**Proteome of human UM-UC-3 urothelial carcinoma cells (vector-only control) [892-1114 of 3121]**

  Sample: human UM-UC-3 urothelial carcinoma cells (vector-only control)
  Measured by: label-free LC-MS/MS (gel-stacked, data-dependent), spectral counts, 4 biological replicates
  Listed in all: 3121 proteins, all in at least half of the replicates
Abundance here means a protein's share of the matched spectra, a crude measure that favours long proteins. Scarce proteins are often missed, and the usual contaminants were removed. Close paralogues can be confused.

| Rank | Gene | Protein | Amount (ppm) | Found in |
| --- | --- | --- | --- | --- |
| 892 | UBA3 | NEDD8-activating enzyme E1 catalytic subunit | 310 | 4/4 |
| 893 | NUDT21 | Cleavage and polyadenylation specificity factor subunit 5 | 310 | 4/4 |
| 894 | PPP2R5E | Serine/threonine-protein phosphatase 2A 56 kDa regulatory subunit epsilon isoform | 310 | 4/4 |
| 895 | NRDC | Nardilysin | 310 | 4/4 |
| 896 | NAPA | Alpha-soluble NSF attachment protein | 310 | 4/4 |
| 897 | HSPBP1 | Hsp70-binding protein 1 | 300 | 4/4 |
| 898 | DAP3 | Small ribosomal subunit protein mS29 | 300 | 4/4 |
| 899 | RBM17 | Splicing factor 45 | 300 | 4/4 |
| 900 | FERMT2 | Fermitin family homolog 2 | 300 | 4/4 |
| 901 | PSAP | Prosaposin | 300 | 4/4 |
| 902 | TUBA1A | Tubulin alpha-1A chain | 300 | 4/4 |
| 903 | LETM1 | Mitochondrial proton/calcium exchanger protein | 300 | 4/4 |
| 904 | RPS20 | Small ribosomal subunit protein uS10 | 300 | 4/4 |
| 905 | TRA2B | Transformer-2 protein homolog beta | 300 | 4/4 |
| 906 | SLC25A3 | Solute carrier family 25 member 3 | 300 | 4/4 |
| 907 | HACD3 | Very-long-chain (3R)-3-hydroxyacyl-CoA dehydratase 3 | 300 | 4/4 |
| 908 | NUP54 | Nucleoporin p54 | 300 | 4/4 |
| 909 | EIF4E | Eukaryotic translation initiation factor 4E | 300 | 4/4 |
| 910 | ADH5 | Alcohol dehydrogenase class-3 | 300 | 4/4 |
| 911 | MRTO4 | mRNA turnover protein 4 homolog | 300 | 4/4 |
| 912 | AIFM1 | Apoptosis-inducing factor 1, mitochondrial | 300 | 4/4 |
| 913 | DNM2 | Dynamin-2 | 300 | 4/4 |
| 914 | TTI1 | TELO2-interacting protein 1 homolog | 300 | 4/4 |
| 915 | SYMPK | Symplekin | 300 | 4/4 |
| 916 | SEC63 | Translocation protein SEC63 homolog | 300 | 4/4 |
| 917 | PITPNB | Phosphatidylinositol transfer protein beta isoform | 300 | 4/4 |
| 918 | MRPL37 | Large ribosomal subunit protein mL37 | 300 | 4/4 |
| 919 | TYMS | Thymidylate synthase | 300 | 4/4 |
| 920 | PARVA | Alpha-parvin | 300 | 4/4 |
| 921 | FANCI | Fanconi anemia group I protein | 290 | 4/4 |
| 922 | SAE1 | SUMO-activating enzyme subunit 1 | 290 | 4/4 |
| 923 | DFFA | DNA fragmentation factor subunit alpha | 290 | 4/4 |
| 924 | EIF2AK2 | Interferon-induced, double-stranded RNA-activated protein kinase | 290 | 4/4 |
| 925 | YTHDF2 | YTH domain-containing family protein 2 | 290 | 4/4 |
| 926 | GOLGB1 | Golgin subfamily B member 1 | 290 | 4/4 |
| 927 | EIF3K | Eukaryotic translation initiation factor 3 subunit K | 290 | 4/4 |
| 928 | GTF3C4 | General transcription factor 3C polypeptide 4 | 290 | 4/4 |
| 929 | NOL9 | Polynucleotide 5'-hydroxyl-kinase NOL9 | 290 | 4/4 |
| 930 | ADK | Adenosine kinase | 290 | 4/4 |
| 931 | MYL6 | Myosin light polypeptide 6 | 290 | 4/4 |
| 932 | HNRNPH3 | Heterogeneous nuclear ribonucleoprotein H3 | 290 | 4/4 |
| 933 | RTCB | RNA-splicing ligase RtcB homolog | 290 | 4/4 |
| 934 | LUC7L2 | Putative RNA-binding protein Luc7-like 2 | 290 | 4/4 |
| 935 | CPT1A | Carnitine O-palmitoyltransferase 1, liver isoform | 290 | 4/4 |
| 936 | SEC23B | Protein transport protein Sec23B | 290 | 4/4 |
| 937 | AQR | RNA helicase aquarius | 290 | 4/4 |
| 938 | RPS6 | Small ribosomal subunit protein eS6 | 290 | 4/4 |
| 939 | RFC5 | Replication factor C subunit 5 | 290 | 4/4 |
| 940 | FEN1 | Flap endonuclease 1 | 290 | 4/4 |
| 941 | UBAP2L | Ubiquitin-associated protein 2-like | 290 | 4/4 |
| 942 | TIMM50 | Mitochondrial import inner membrane translocase subunit TIM50 | 290 | 4/4 |
| 943 | TUBB3 | Tubulin beta-3 chain | 290 | 4/4 |
| 944 | MARCHF5 | E3 ubiquitin-protein ligase MARCHF5 | 290 | 4/4 |
| 945 | GRHPR | Glyoxylate reductase/hydroxypyruvate reductase | 290 | 4/4 |
| 946 | BOP1 | Ribosome biogenesis protein BOP1 | 290 | 4/4 |
| 947 | ATP1B3 | Sodium/potassium-transporting ATPase subunit beta-3 | 290 | 4/4 |
| 948 | TXN | Thioredoxin | 290 | 4/4 |
| 949 | EPS15 | Epidermal growth factor receptor substrate 15 | 290 | 4/4 |
| 950 | USP7 | Ubiquitin carboxyl-terminal hydrolase 7 | 290 | 4/4 |
| 951 | RPL8 | Large ribosomal subunit protein uL2 | 290 | 4/4 |
| 952 | NPLOC4 | Nuclear protein localization protein 4 homolog | 280 | 4/4 |
| 953 | FHOD1 | FH1/FH2 domain-containing protein 1 | 280 | 4/4 |
| 954 | PRKAR1A | cAMP-dependent protein kinase type I-alpha regulatory subunit | 280 | 4/4 |
| 955 | ACTR2 | Actin-related protein 2 | 280 | 4/4 |
| 956 | ALCAM | CD166 antigen | 280 | 4/4 |
| 957 | FDPS | Farnesyl pyrophosphate synthase | 280 | 4/4 |
| 958 | TRIO | Triple functional domain protein | 280 | 4/4 |
| 959 | AGK | Acylglycerol kinase, mitochondrial | 280 | 4/4 |
| 960 | IARS2 | Isoleucine--tRNA ligase, mitochondrial | 280 | 4/4 |
| 961 | TOR1AIP1 | Torsin-1A-interacting protein 1 | 280 | 4/4 |
| 962 | CAPZA2 | F-actin-capping protein subunit alpha-2 | 280 | 4/4 |
| 963 | CLPX | ATP-dependent clpX-like chaperone, mitochondrial | 280 | 4/4 |
| 964 | ACAD9 | Complex I assembly factor ACAD9, mitochondrial | 280 | 4/4 |
| 965 | TRMT61A | tRNA (adenine(58)-N(1))-methyltransferase catalytic subunit TRMT61A | 280 | 4/4 |
| 966 | IDH2 | Isocitrate dehydrogenase [NADP], mitochondrial | 280 | 4/4 |
| 967 | RDH11 | Retinol dehydrogenase 11 | 280 | 4/4 |
| 968 | GFPT1 | Glutamine--fructose-6-phosphate aminotransferase [isomerizing] 1 | 280 | 4/4 |
| 969 | EIF1AY | Eukaryotic translation initiation factor 1A, Y-chromosomal | 280 | 4/4 |
| 970 | VPS4B | Vacuolar protein sorting-associated protein 4B | 280 | 4/4 |
| 971 | UBE2N | Ubiquitin-conjugating enzyme E2 N | 280 | 4/4 |
| 972 | RPL10 | Large ribosomal subunit protein uL16 | 280 | 4/4 |
| 973 | PRPF40A | Pre-mRNA-processing factor 40 homolog A | 280 | 4/4 |
| 974 | TMX1 | Thioredoxin-related transmembrane protein 1 | 280 | 4/4 |
| 975 | RPL11 | Large ribosomal subunit protein uL5 | 280 | 4/4 |
| 976 | ACAA1 | 3-ketoacyl-CoA thiolase, peroxisomal | 280 | 4/4 |
| 977 | ZFR | Zinc finger RNA-binding protein | 280 | 4/4 |
| 978 | ELP1 | Elongator complex protein 1 | 280 | 4/4 |
| 979 | SURF4 | Surfeit locus protein 4 | 280 | 4/4 |
| 980 | ORC3 | Origin recognition complex subunit 3 | 280 | 4/4 |
| 981 | DNAJA2 | DnaJ homolog subfamily A member 2 | 280 | 4/4 |
| 982 | MAP2K2 | Dual specificity mitogen-activated protein kinase kinase 2 | 280 | 4/4 |
| 983 | ADISSP | Adipose-secreted signaling protein | 280 | 4/4 |
| 984 | DBNL | Drebrin-like protein | 280 | 4/4 |
| 985 | SRPRA | Signal recognition particle receptor subunit alpha | 280 | 4/4 |
| 986 | SOD2 | Superoxide dismutase [Mn], mitochondrial | 280 | 4/4 |
| 987 | THOC1 | THO complex subunit 1 | 280 | 4/4 |
| 988 | CUL4A | Cullin-4A | 280 | 4/4 |
| 989 | USP10 | Ubiquitin carboxyl-terminal hydrolase 10 | 280 | 4/4 |
| 990 | XAB2 | Pre-mRNA-splicing factor SYF1 | 280 | 4/4 |
| 991 | UBE4A | Ubiquitin conjugation factor E4 A | 280 | 4/4 |
| 992 | NUP214 | Nuclear pore complex protein Nup214 | 280 | 4/4 |
| 993 | CTBP2 | C-terminal-binding protein 2 | 270 | 4/4 |
| 994 | MANF | Mesencephalic astrocyte-derived neurotrophic factor | 270 | 4/4 |
| 995 | CDC73 | Parafibromin | 270 | 4/4 |
| 996 | HEXB | Beta-hexosaminidase subunit beta | 270 | 4/4 |
| 997 | AK4 | Adenylate kinase 4, mitochondrial | 270 | 4/4 |
| 998 | FASTKD5 | FAST kinase domain-containing protein 5, mitochondrial | 270 | 4/4 |
| 999 | RTRAF | RNA transcription, translation and transport factor protein | 270 | 4/4 |
| 1000 | CRTAP | Cartilage-associated protein | 270 | 4/4 |
| 1001 | SLC25A24 | Mitochondrial adenyl nucleotide antiporter SLC25A24 | 270 | 4/4 |
| 1002 | RSU1 | Ras suppressor protein 1 | 270 | 4/4 |
| 1003 | CPSF3 | Cleavage and polyadenylation specificity factor subunit 3 | 270 | 4/4 |
| 1004 | TBCB | Tubulin-folding cofactor B | 270 | 4/4 |
| 1005 | NOL11 | Nucleolar protein 11 | 270 | 4/4 |
| 1006 | TARDBP | TAR DNA-binding protein 43 | 270 | 4/4 |
| 1007 | FARSA | Phenylalanine--tRNA ligase alpha subunit | 270 | 4/4 |
| 1008 | ABCC4 | ATP-binding cassette sub-family C member 4 | 270 | 4/4 |
| 1009 | NOL6 | Nucleolar protein 6 | 270 | 4/4 |
| 1010 | RAD23B | UV excision repair protein RAD23 homolog B | 270 | 4/4 |
| 1011 | LMAN2 | Vesicular integral-membrane protein VIP36 | 270 | 4/4 |
| 1012 | NFKB2 | Nuclear factor NF-kappa-B p100 subunit | 270 | 4/4 |
| 1013 | MCCC2 | Methylcrotonoyl-CoA carboxylase beta chain, mitochondrial | 270 | 4/4 |
| 1014 | PRKCA | Protein kinase C alpha type | 270 | 4/4 |
| 1015 | SON | Protein SON | 270 | 4/4 |
| 1016 | GSR | Glutathione reductase, mitochondrial | 270 | 4/4 |
| 1017 | ACOX1 | Peroxisomal acyl-coenzyme A oxidase 1 | 270 | 3/4 |
| 1018 | UTRN | Utrophin | 270 | 4/4 |
| 1019 | TMX2 | Thioredoxin-related transmembrane protein 2 | 270 | 4/4 |
| 1020 | EMG1 | Ribosomal RNA small subunit methyltransferase NEP1 | 270 | 4/4 |
| 1021 | RPL27A | Large ribosomal subunit protein uL15 | 270 | 4/4 |
| 1022 | ARHGAP1 | Rho GTPase-activating protein 1 | 270 | 4/4 |
| 1023 | SORD | Sorbitol dehydrogenase | 270 | 4/4 |
| 1024 | RPL13A | Large ribosomal subunit protein uL13 | 270 | 4/4 |
| 1025 | STAT3 | Signal transducer and activator of transcription 3 | 270 | 4/4 |
| 1026 | COPG2 | Coatomer subunit gamma-2 | 270 | 4/4 |
| 1027 | TMOD3 | Tropomodulin-3 | 260 | 4/4 |
| 1028 | COTL1 | Coactosin-like protein | 260 | 4/4 |
| 1029 | PRORP | Mitochondrial ribonuclease P catalytic subunit | 260 | 4/4 |
| 1030 | TTC1 | Tetratricopeptide repeat protein 1 | 260 | 4/4 |
| 1031 | RPL38 | Large ribosomal subunit protein eL38 | 260 | 4/4 |
| 1032 | PSMD4 | 26S proteasome non-ATPase regulatory subunit 4 | 260 | 4/4 |
| 1033 | FUS | RNA-binding protein FUS | 260 | 4/4 |
| 1034 | HNRNPDL | Heterogeneous nuclear ribonucleoprotein D-like | 260 | 4/4 |
| 1035 | SAP18 | Histone deacetylase complex subunit SAP18 | 260 | 4/4 |
| 1036 | IDE | Insulin-degrading enzyme | 260 | 4/4 |
| 1037 | ALDH3A2 | Aldehyde dehydrogenase family 3 member A2 | 260 | 4/4 |
| 1038 | UQCRB | Cytochrome b-c1 complex subunit 7 | 260 | 4/4 |
| 1039 | CCDC47 | PAT complex subunit CCDC47 | 260 | 4/4 |
| 1040 | POGLUT3 | Protein O-glucosyltransferase 3 | 260 | 4/4 |
| 1041 | PYCR2 | Pyrroline-5-carboxylate reductase 2 | 260 | 4/4 |
| 1042 | CYB5B | Cytochrome b5 type B | 260 | 4/4 |
| 1043 | SEC23IP | SEC23-interacting protein | 260 | 4/4 |
| 1044 | METAP1 | Methionine aminopeptidase 1 | 260 | 4/4 |
| 1045 | MYG1 | MYG1 exonuclease | 260 | 4/4 |
| 1046 | WDR5 | WD repeat-containing protein 5 | 260 | 4/4 |
| 1047 | RHOG | Rho-related GTP-binding protein RhoG | 260 | 4/4 |
| 1048 | GYS1 | Glycogen [starch] synthase, muscle | 260 | 4/4 |
| 1049 | MRPL21 | Large ribosomal subunit protein bL21m | 260 | 4/4 |
| 1050 | TELO2 | Telomere length regulation protein TEL2 homolog | 260 | 4/4 |
| 1051 | YARS2 | Tyrosine--tRNA ligase, mitochondrial | 260 | 4/4 |
| 1052 | PSMB6 | Proteasome subunit beta type-6 | 260 | 4/4 |
| 1053 | ANXA7 | Annexin A7 | 260 | 4/4 |
| 1054 | COPS2 | COP9 signalosome complex subunit 2 | 260 | 4/4 |
| 1055 | CAP2 | Adenylyl cyclase-associated protein 2 | 260 | 4/4 |
| 1056 | KIFBP | KIF-binding protein | 260 | 4/4 |
| 1057 | DDX47 | Probable ATP-dependent RNA helicase DDX47 | 260 | 4/4 |
| 1058 | TRA2A | Transformer-2 protein homolog alpha | 260 | 4/4 |
| 1059 | CBX3 | Chromobox protein homolog 3 | 260 | 4/4 |
| 1060 | ABCF3 | ATP-binding cassette sub-family F member 3 | 260 | 4/4 |
| 1061 | NCKAP1 | Nck-associated protein 1 | 250 | 4/4 |
| 1062 | GLO1 | Lactoylglutathione lyase | 250 | 4/4 |
| 1063 | APOO | MICOS complex subunit MIC26 | 250 | 4/4 |
| 1064 | PPP6C | Serine/threonine-protein phosphatase 6 catalytic subunit | 250 | 4/4 |
| 1065 | RTCA | RNA 3'-terminal phosphate cyclase | 250 | 4/4 |
| 1066 | RRP12 | RRP12-like protein | 250 | 4/4 |
| 1067 | CSTF3 | Cleavage stimulation factor subunit 3 | 250 | 4/4 |
| 1068 | SEPTIN10 | Septin-10 | 250 | 4/4 |
| 1069 | RPLP2 | Large ribosomal subunit protein P2 | 250 | 4/4 |
| 1070 | UBE2I | SUMO-conjugating enzyme UBC9 | 250 | 4/4 |
| 1071 | INF2 | Inverted formin-2 | 250 | 4/4 |
| 1072 | ARHGEF2 | Rho guanine nucleotide exchange factor 2 | 250 | 4/4 |
| 1073 | UTP14A | U3 small nucleolar RNA-associated protein 14 homolog A | 250 | 4/4 |
| 1074 | SF3A2 | Splicing factor 3A subunit 2 | 250 | 4/4 |
| 1075 | COPS6 | COP9 signalosome complex subunit 6 | 250 | 4/4 |
| 1076 | FUBP3 | Far upstream element-binding protein 3 | 250 | 4/4 |
| 1077 | ANKHD1 | Ankyrin repeat and KH domain-containing protein 1 | 250 | 4/4 |
| 1078 | ECHDC1 | Ethylmalonyl-CoA decarboxylase | 250 | 4/4 |
| 1079 | CORO1B | Coronin-1B | 250 | 4/4 |
| 1080 | ANKFY1 | Rabankyrin-5 | 250 | 4/4 |
| 1081 | SMARCC2 | SWI/SNF complex subunit SMARCC2 | 250 | 4/4 |
| 1082 | NUP85 | Nuclear pore complex protein Nup85 | 250 | 4/4 |
| 1083 | YME1L1 | ATP-dependent zinc metalloprotease YME1L1 | 250 | 4/4 |
| 1084 | ISOC1 | Isochorismatase domain-containing protein 1 | 250 | 4/4 |
| 1085 | ATG7 | Ubiquitin-like modifier-activating enzyme ATG7 | 250 | 4/4 |
| 1086 | RAVER1 | Ribonucleoprotein PTB-binding 1 | 250 | 4/4 |
| 1087 | SNRPA | U1 small nuclear ribonucleoprotein A | 250 | 4/4 |
| 1088 | AP2A2 | AP-2 complex subunit alpha-2 | 250 | 4/4 |
| 1089 | ERLIN2 | Erlin-2 | 250 | 4/4 |
| 1090 | NUP62 | Nuclear pore glycoprotein p62 | 250 | 4/4 |
| 1091 | PRKAR2A | cAMP-dependent protein kinase type II-alpha regulatory subunit | 250 | 4/4 |
| 1092 | PFKL | ATP-dependent 6-phosphofructokinase, liver type | 250 | 4/4 |
| 1093 | EXOSC7 | Exosome complex component RRP42 | 250 | 4/4 |
| 1094 | ARMT1 | Damage-control phosphatase ARMT1 | 250 | 4/4 |
| 1095 | SCAMP3 | Secretory carrier-associated membrane protein 3 | 250 | 4/4 |
| 1096 | GDI1 | Rab GDP dissociation inhibitor alpha | 250 | 4/4 |
| 1097 | RAB32 | Ras-related protein Rab-32 | 250 | 4/4 |
| 1098 | PTGES2 | Prostaglandin E synthase 2 | 250 | 4/4 |
| 1099 | COPS5 | COP9 signalosome complex subunit 5 | 250 | 4/4 |
| 1100 | AK3 | GTP:AMP phosphotransferase AK3, mitochondrial | 250 | 4/4 |
| 1101 | PSMD5 | 26S proteasome non-ATPase regulatory subunit 5 | 250 | 4/4 |
| 1102 | SMC1A | Structural maintenance of chromosomes protein 1A | 250 | 4/4 |
| 1103 | RB1 | Retinoblastoma-associated protein | 250 | 4/4 |
| 1104 | PPP1CB | Serine/threonine-protein phosphatase PP1-beta catalytic subunit | 250 | 4/4 |
| 1105 | AP2S1 | AP-2 complex subunit sigma | 240 | 4/4 |
| 1106 | RNPEP | Aminopeptidase B | 240 | 4/4 |
| 1107 | TUBB6 | Tubulin beta-6 chain | 240 | 4/4 |
| 1108 | TUBA1C | Tubulin alpha-1C chain | 240 | 4/4 |
| 1109 | ALYREF | THO complex subunit 4 | 240 | 4/4 |
| 1110 | CPSF6 | Cleavage and polyadenylation specificity factor subunit 6 | 240 | 4/4 |
| 1111 | PES1 | Pescadillo homolog | 240 | 4/4 |
| 1112 | VTA1 | Vacuolar protein sorting-associated protein VTA1 homolog | 240 | 4/4 |
| 1113 | SMARCE1 | SWI/SNF-related matrix-associated actin-dependent regulator of chromatin subfamily E member 1 | 240 | 4/4 |
| 1114 | RTN4 | Reticulon-4 | 240 | 4/4 |